Equus caballus HEXA, Beta-hexosaminidase

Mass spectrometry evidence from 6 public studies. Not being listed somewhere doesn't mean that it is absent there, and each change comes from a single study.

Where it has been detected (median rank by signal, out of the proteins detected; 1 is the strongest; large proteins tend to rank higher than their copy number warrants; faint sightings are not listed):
* yolk sac fluid — #78 of 660 (1 study)
* myofibroblasts — #390 of 3200 (1 study)
* endometrium — #360 of 2000 (1 study)
* seminal plasma — #190 of 550 (1 study)
* articular cartilage — #1200 of 3000 (1 study)
* deep digital flexor tendon — #2600 of 3900 (1 study)
* superficial digital flexor tendon — #2900 of 4600 (1 study)